**Whole-cell proteome of untreated Pseudomonas aeruginosa PAO1 cultures (rows 1–369 of 4062)**

Total protein was extracted from cultures of Pseudomonas aeruginosa PAO1, a widely used laboratory reference strain of this opportunistic Gram-negative pathogen. The cultures received no compound and serve as the untreated reference in a study of an experimental small molecule called compound 7, whose target is not described.

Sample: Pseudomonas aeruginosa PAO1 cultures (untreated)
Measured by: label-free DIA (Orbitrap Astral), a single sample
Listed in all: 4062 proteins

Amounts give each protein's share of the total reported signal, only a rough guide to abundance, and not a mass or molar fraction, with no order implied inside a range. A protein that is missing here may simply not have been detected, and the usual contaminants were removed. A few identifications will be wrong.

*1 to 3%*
hupB (DNA-binding protein HU-beta)
tufA (Elongation factor Tu)

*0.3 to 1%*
acpP1 (Acyl carrier protein 1)
ahpC (Alkyl hydroperoxide reductase C)
amiE (Aliphatic amidase)
atpA (ATP synthase subunit alpha)
atpD (ATP synthase subunit beta)
dnaK (Chaperone protein DnaK)
fusA (Elongation factor G 1)
groEL (Chaperonin GroEL)
groES (Co-chaperonin GroES)
icd (Isocitrate dehydrogenase [NADP])
lpdG (Dihydrolipoyl dehydrogenase)
mvaT (MvaT)
oprF (Outer membrane porin F)
oprG (Outer membrane protein OprG)
PA0456 (Probable cold-shock protein)
PA0588 (PrkA AAA domain-containing protein)
PA0962 (Probable dna-binding stress protein)
PA1830 (SCP2 domain-containing protein)
PA2331 (Carboxymuconolactone decarboxylase-like domain-containing protein)
PA3309 (UspA domain-containing protein)
PA3529 (Thioredoxin peroxidase)
PA5178 (Potassium binding protein Kbp)
phhB (Pterin-4-alpha-carbinolamine dehydratase)
rplF (Large ribosomal subunit protein uL6)
rplL (Large ribosomal subunit protein bL12)
rpsG (Small ribosomal subunit protein uS7)
rpsJ (Small ribosomal subunit protein uS10)
rpsL (Small ribosomal subunit protein uS12)

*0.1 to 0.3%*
accC (Biotin carboxylase)
accD (Acetyl-coenzyme A carboxylase carboxyl transferase subunit beta)
aceE (Pyruvate dehydrogenase E1 component)
aceF (Dihydrolipoyllysine-residue acetyltransferase component of pyruvate dehydrogenase complex)
acnA (Aconitate hydratase A)
acnB (Aconitate hydratase B)
adk (Adenylate kinase)
ahcY (Adenosylhomocysteinase)
algP (Transcriptional regulatory protein AlgP)
ansB (Glutaminase-asparaginase)
arcA (Arginine deiminase)
arcB (Ornithine carbamoyltransferase, catabolic)
arcC (Carbamate kinase)
aruC (Succinylornithine transaminase/acetylornithine aminotransferase)
aspS (Aspartate--tRNA(Asp/Asn) ligase)
atoB (Acetyl-CoA acetyltransferase)
atpC (ATP synthase epsilon chain)
atpF (ATP synthase subunit b)
atpH (ATP synthase subunit delta)
bkdA1 (2-oxoisovalerate dehydrogenase subunit alpha)
bkdA2 (2-oxoisovalerate dehydrogenase subunit beta)
bkdB (Lipoamide acyltransferase component of branched-chain alpha-keto acid dehydrogenase complex)
braC (Leucine-, isoleucine-, valine-, threonine-, and alanine-binding protein)
cbpD (Chitin-binding protein CbpD)
ccoO1 (Cytochrome c oxidase, cbb3-type, CcoO subunit)
ccoO2 (Cytochrome c oxidase, cbb3-type, CcoO subunit)
ccoP2 (Cbb3-type cytochrome c oxidase subunit)
ccpA (Cytochrome c551 peroxidase)
clpB (Chaperone protein ClpB)
clpP1 (ATP-dependent Clp protease proteolytic subunit 1)
davD (Glutarate-semialdehyde dehydrogenase)
davT (5-aminovalerate aminotransferase DavT)
dksA (RNA polymerase-binding transcription factor DksA)
dnaN (Beta sliding clamp)
edd (Phosphogluconate dehydratase)
efp (Elongation factor P)
etfA (Electron transfer flavoprotein subunit alpha)
etfB (Electron transfer flavoprotein subunit beta)
ettA (Energy-dependent translational throttle protein EttA)
fabB (3-oxoacyl-[acyl-carrier-protein] synthase 1)
fahA (fumarylacetoacetase)
fba (Fructose-bisphosphate aldolase)
fliC (B-type flagellin)
fpr (Ferredoxin--NADP reductase)
frr (Ribosome-recycling factor)
gcvH2 (Glycine cleavage system H protein 2)
gdhB (NAD-specific glutamate dehydrogenase)
glnA (Glutamine synthetase)
glnK (Nitrogen regulatory protein P-II 2)
gltA (Citrate synthase)
glyA2 (Serine hydroxymethyltransferase 2)
grpE (Protein GrpE)
guaA (GMP synthase [glutamine-hydrolyzing])
guaB (Inosine-5'-monophosphate dehydrogenase)
hcp1 (Protein hcp1)
hemB (Delta-aminolevulinic acid dehydratase)
hflC (Protein HflC)
hmgA (Homogentisate 1,2-dioxygenase)
htpG (Chaperone protein HtpG)
hupA (DNA-binding protein HU-alpha)
hupN (DNA-binding protein)
icmP (Insulin-cleaving metalloproteinase outer membrane protein)
ihfA (Integration host factor subunit alpha)
ilvC (Ketol-acid reductoisomerase (NADP(+)))
infC (Translation initiation factor IF-3)
katA (Catalase A)
lpdV (Dihydrolipoyl dehydrogenase)
lptF (Lipotoxon F, LptF)
lysC (Aspartokinase)
metK (S-adenosylmethionine synthase)
mexA (Multidrug resistance protein MexA)
mliC (Membrane-bound lysozyme inhibitor of C-type lysozyme)
mmsA (Methylmalonate-semialdehyde dehydrogenase [acylating])
mmsB (3-hydroxyisobutyrate dehydrogenase)
mscL (Large-conductance mechanosensitive channel)
mucD (Probable periplasmic serine endoprotease DegP-like)
ndk (Nucleoside diphosphate kinase)
nirS (Nitrite reductase)
nusA (Transcription termination/antitermination protein NusA)
nusG (Transcription termination/antitermination protein NusG)
oprD (Porin D)
oprE (Anaerobically-induced outer membrane porin OprE)
oprH (PhoP/Q and low Mg2+ inducible outer membrane protein H1)
oprI (Major outer membrane lipoprotein)
osmE (Osmotically inducible lipoprotein OsmE)
PA0039 (DUF1161 domain-containing protein)
PA0122 (Hemolysin)
PA0423 (UPF0312 protein PA0423)
PA1041 (Probable outer membrane protein)
PA1053 (Glycine zipper 2TM domain-containing protein)
PA1159 (Probable cold-shock protein)
PA1260 (Amino acid ABC transporter periplasmic binding protein)
PA1288 (Probable outer membrane protein)
PA1324 (Carboxypeptidase regulatory-like domain-containing protein)
PA1342 (L-glutamate/L-aspartate-binding protein)
PA1464 (Probable purine-binding chemotaxis protein)
PA1579 (Uncharacterized protein PA1579)
PA1623 (Glutathione S-transferase)
PA1772 (Putative 4-hydroxy-4-methyl-2-oxoglutarate aldolase)
PA1874 (BapA prefix-like domain-containing protein)
PA2552 (3-sulfinopropanoyl-CoA desulfinase)
PA2553 (Probable acyl-CoA thiolase)
PA2575 (Nitroreductase domain-containing protein)
PA2634 (Isocitrate lyase)
PA2667 (MvaT DNA-binding domain-containing protein)
PA2760 (Probable outer membrane protein)
PA2805 (Chromosome partitioning protein ParA)
PA3001 (Glyceraldehyde-3-phosphate dehydrogenase)
PA3040 (DUF883 domain-containing protein)
PA3190 (Probable sugar-binding periplasmic protein)
PA3262 (Peptidyl-prolyl cis-trans isomerase)
PA3313 (Solute-binding protein family 3/N-terminal domain-containing protein)
PA3349 (Probable chemotaxis protein)
PA3533 (Glutaredoxin)
PA3647 (Skp-like protein)
PA3712 (Tellurite resistance TerB family protein)
PA3785 (Copper chaperone PCu(A)C)
PA3822 (Sec translocon accessory complex subunit YajC)
PA3836 (ABC transporter substrate-binding protein)
PA3922 (Uncharacterized protein PA3922)
PA4022 (Probable aldehyde dehydrogenase)
PA4352 (UspA domain-containing protein)
PA4429 (Probable cytochrome c1)
PA4431 (Ubiquinol-cytochrome c reductase iron-sulfur subunit)
PA4441 (Z-ring associated protein G)
PA4463 (Ribosome hibernation promoting factor)
PA4495 (DUF541 domain-containing protein)
PA4639 (Lipoprotein)
PA4738 (UPF0337 protein PA4738)
PA4739 (Osmotically-inducible protein Y)
PA4842 (DUF2333 family protein)
PA5046 (NADP-dependent malic enzyme)
PA5148 (Probable Fe(2+)-trafficking protein)
PA5217 (Probable binding protein component of ABC iron transporter PA5217)
PA5245 (Glyoxalase)
PA5258 (Heme biosynthesis operon protein HemX)
PA5312 (Probable aldehyde dehydrogenase)
PA5339 (RidA family protein)
pctA (Methyl-accepting chemotaxis protein PctA)
pgi (Glucose-6-phosphate isomerase)
pgk (Phosphoglycerate kinase)
phaF (Polyhydroxyalkanoate synthesis protein PhaF)
phoP (Two-component response regulator PhoP)
phzB1 (Phenazine biosynthesis protein PhzB1)
pnp (Polyribonucleotide nucleotidyltransferase)
ppa (Inorganic pyrophosphatase)
ppiB (Peptidyl-prolyl cis-trans isomerase)
ppsA (Phosphoenolpyruvate synthase)
prpC (Citrate synthase)
rbsB (D-ribose/D-allose-binding protein)
rplA (Large ribosomal subunit protein uL1)
rplB (Large ribosomal subunit protein uL2)
rplC (Large ribosomal subunit protein uL3)
rplD (Large ribosomal subunit protein uL4)
rplE (Large ribosomal subunit protein uL5)
rplI (Large ribosomal subunit protein bL9)
rplJ (Large ribosomal subunit protein uL10)
rplK (Large ribosomal subunit protein uL11)
rplN (Large ribosomal subunit protein uL14)
rplO (Large ribosomal subunit protein uL15)
rplP (Large ribosomal subunit protein uL16)
rplR (Large ribosomal subunit protein uL18)
rplS (Large ribosomal subunit protein bL19)
rplT (Large ribosomal subunit protein bL20)
rplU (Large ribosomal subunit protein bL21)
rplV (Large ribosomal subunit protein uL22)
rplX (Large ribosomal subunit protein uL24)
rplY (Large ribosomal subunit protein bL25)
rpmB (Large ribosomal subunit protein bL28)
rpmC (Large ribosomal subunit protein uL29)
rpmE (Large ribosomal subunit protein bL31)
rpoA (DNA-directed RNA polymerase subunit alpha)
rpoB (DNA-directed RNA polymerase subunit beta)
rpoC (DNA-directed RNA polymerase subunit beta')
rpsA (Small ribosomal subunit protein bS1)
rpsB (Small ribosomal subunit protein uS2)
rpsC (Small ribosomal subunit protein uS3)
rpsD (Small ribosomal subunit protein uS4)
rpsE (Small ribosomal subunit protein uS5)
rpsF (Small ribosomal subunit protein bS6)
rpsH (Small ribosomal subunit protein uS8)
rpsI (Small ribosomal subunit protein uS9)
rpsK (Small ribosomal subunit protein uS11)
rpsM (Small ribosomal subunit protein uS13)
rpsN (Small ribosomal subunit protein uS14)
rpsO (Small ribosomal subunit protein uS15)
rpsP (Small ribosomal subunit protein bS16)
rpsQ (Small ribosomal subunit protein uS17)
rpsR (Small ribosomal subunit protein bS18)
rpsS (Small ribosomal subunit protein uS19)
rpsU (Small ribosomal subunit protein bS21)
sdhA (Succinate dehydrogenase flavoprotein subunit)
sodB (Superoxide dismutase [Fe])
spuC (Putrescine--pyruvate aminotransferase)
spuD (Putrescine-binding periplasmic protein SpuD)
spuI (Probable glutamine synthetase)
ssb (Single-stranded DNA-binding protein)
sucA (2-oxoglutarate dehydrogenase E1 component)
sucB (Dihydrolipoyllysine-residue succinyltransferase component of 2-oxoglutarate dehydrogenase complex)
sucC (Succinate--CoA ligase [ADP-forming] subunit beta)
sucD (Succinate--CoA ligase [ADP-forming] subunit alpha)
tig (Trigger factor)
tolQ (Tol-Pal system protein TolQ)
tpx (Thiol peroxidase)
trxA (Thioredoxin)
tsf (Elongation factor Ts)

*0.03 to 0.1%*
acsA1 (Acetyl-coenzyme A synthetase 1)
adhA (alcohol dehydrogenase)
adhC (S-(hydroxymethyl)glutathione dehydrogenase)
algR (Positive alginate biosynthesis regulatory protein)
aotJ (L-arginine-binding protein)
argS (Arginine--tRNA ligase)
aspA (Aspartate ammonia-lyase)
astD (N-succinylglutamate 5-semialdehyde dehydrogenase)
azu (Azurin)
bamB (Outer membrane protein assembly factor BamB)
chiC (chitinase)
clpP2 (ATP-dependent Clp protease proteolytic subunit 2)
cpoB (Cell division coordinator CpoB)
cycB (Cytochrome c5)
cysI (Sulfite reductase)
cysK (Cysteine synthase)
cysP (Thiosulfate-binding protein)
dacC (serine-type D-Ala-D-Ala carboxypeptidase)
dapA (4-hydroxy-tetrahydrodipicolinate synthase)
dapD (2,3,4,5-tetrahydropyridine-2,6-dicarboxylate N-succinyltransferase)
dctP (C4-dicarboxylate-binding periplasmic protein DctP)
dnaJ (Chaperone protein DnaJ)
eno (Enolase)
fabG (3-oxoacyl-[acyl-carrier-protein] reductase FabG)
fdhA (Glutathione-independent formaldehyde dehydrogenase)
fdxA (Ferredoxin 1)
fimV (Motility hub protein FimV)
fptA (Fe(3+)-pyochelin receptor)
ftsE (Cell division ATP-binding protein FtsE)
galU (UTP--glucose-1-phosphate uridylyltransferase)
gatA (Glutamyl-tRNA(Gln) amidotransferase subunit A)
gatB (Aspartyl/glutamyl-tRNA(Asn/Gln) amidotransferase subunit B)
gcdH (glutaryl-CoA dehydrogenase (ETF))
gcvT2 (aminomethyltransferase)
glcB (Malate synthase G)
glnS (Glutamine--tRNA ligase)
glyA3 (Serine hydroxymethyltransferase 3)
greA (Transcription elongation factor GreA)
hflK (Protein HflK)
hpd (4-hydroxyphenylpyruvate dioxygenase)
hslU (ATP-dependent protease ATPase subunit HslU)
idh (Isocitrate dehydrogenase [NADP])
ilvE (Branched-chain-amino-acid aminotransferase)
infB (Translation initiation factor IF-2)
ldh (Leucine dehydrogenase)
leuS (Leucine--tRNA ligase)
lpxC (UDP-3-O-acyl-N-acetylglucosamine deacetylase)
lysS (Lysine--tRNA ligase)
mcpB (Methyl-accepting chemotaxis protein McpB)
metG (Methionine--tRNA ligase)
mexB (Multidrug resistance protein MexB)
minD (Septum site-determining protein MinD)
minE (Cell division topological specificity factor)
mreB (Cell shape-determining protein MreB)
msrA (Peptide methionine sulfoxide reductase MsrA)
murA (UDP-N-acetylglucosamine 1-carboxyvinyltransferase)
Nbe05g30240.1
nuoB (NADH-quinone oxidoreductase subunit B)
nuoG (NADH-quinone oxidoreductase subunit G)
oprM (Outer membrane protein OprM)
PA0070 (Glycine zipper domain-containing protein)
PA0269 (Carboxymuconolactone decarboxylase-like domain-containing protein)
PA0315 (DUF4399 domain-containing protein)
PA0459 (Probable ClpA/B protease ATP binding subunit)
PA0744 (3-hydroxyisobutyryl-CoA hydrolase)
PA0745 (Probable enoyl-CoA hydratase/isomerase)
PA0747 (methylmalonate-semialdehyde dehydrogenase (CoA acylating))
PA0756 (Probable two-component response regulator)
PA0838 (Glutathione peroxidase)
PA1011 (Outer membrane protein assembly factor BamC)
PA1339 (Amino acid ABC transporter ATP binding protein)
PA1551 (Probable ferredoxin)
PA1677 (Isochorismatase-like domain-containing protein)
PA1742 (Probable amidotransferase)
PA1789 (UspA domain-containing protein)
PA1833 (Probable oxidoreductase)
PA2204 (Probable binding protein component of ABC transporter)
PA2554 (Probable short-chain dehydrogenase)
PA2815 (Acyl-coenzyme A dehydrogenase)
PA2828 (Glutamate-pyruvate aminotransferase AlaA)
PA2883 (DUF2897 family protein)
PA3302 (MaoC-like domain-containing protein)
PA3723 (Probable FMN oxidoreductase)
PA4078 (Probable nonribosomal peptide synthetase)
PA4222 (Probable ATP-binding component of ABC transporter)
PA4395 (Cyclic di-GMP-binding protein PA4395)
PA4426 (BON domain-containing protein)
PA4430 (Cytochrome b)
PA4496 (Probable binding protein component of ABC transporter)
PA4606 (CstA N-terminal domain-containing protein)
PA4907 (Probable short-chain dehydrogenase)
PA5153 (Amino acid (Lysine/arginine/ornithine/histidine/octopine) ABC transporter periplasmic binding protein)
PA5285 (Transcriptional regulator SutA RNAP-binding domain-containing protein)
PA5303 (RidA family protein)
PA5435 (Probable transcarboxylase subunit)
PA5545 (C4-dicarboxylate ABC transporter)
pagL (Lipid A deacylase PagL)
pal (Peptidoglycan-associated lipoprotein)
pchE (Pyochelin synthetase PchE)
pckA (Phosphoenolpyruvate carboxykinase (ATP))
phhC (Aromatic-amino-acid aminotransferase)
phzB2 (Phenazine biosynthesis protein PhzB2)
phzS (5-methylphenazine-1-carboxylate 1-monooxygenase)
pilH (Protein PilH)
pirA (Ferric enterobactin receptor PirA)
proS (Proline--tRNA ligase)
purA (Adenylosuccinate synthetase)
purM (Phosphoribosylformylglycinamidine cyclo-ligase)
pykA (Pyruvate kinase)
pyrG (CTP synthase)
rho (Transcription termination factor Rho)
rnk (Nucleoside diphosphate kinase regulator)
rplQ (Large ribosomal subunit protein bL17)
rplW (Large ribosomal subunit protein uL23)
rpmF (Large ribosomal subunit protein bL32)
rpmG (Large ribosomal subunit protein bL33)
rpoD (RNA polymerase sigma factor RpoD)
rpoZ (DNA-directed RNA polymerase subunit omega)
sdhB (Succinate dehydrogenase iron-sulfur subunit)
secD (Protein translocase subunit SecD)
secG (Protein-export membrane protein SecG)
serA (D-3-phosphoglycerate dehydrogenase)
slyD (Peptidyl-prolyl cis-trans isomerase)
spuB (Probable glutamine synthetase)
spuE (Spermidine-binding periplasmic protein SpuE)
sthA (Soluble pyridine nucleotide transhydrogenase)
surA (Chaperone SurA)
tatA (Sec-independent protein translocase protein TatA)
tktA (Transketolase)
tolB (Tol-Pal system protein TolB)
ubiB (Probable protein kinase UbiB)
valS (Valine--tRNA ligase)
yfiB (Outer-membrane lipoprotein YfiB)

The most abundant proteins are those expected of actively growing bacteria: the nucleoid protein HU-beta, elongation factors Tu and G, the GroEL/GroES chaperonin, many ribosomal proteins and ATP synthase subunits. The major outer membrane proteins OprF, OprG and OprI, the nucleoid-associated silencer MvaT and the peroxide-detoxifying AhpC also rank near the top.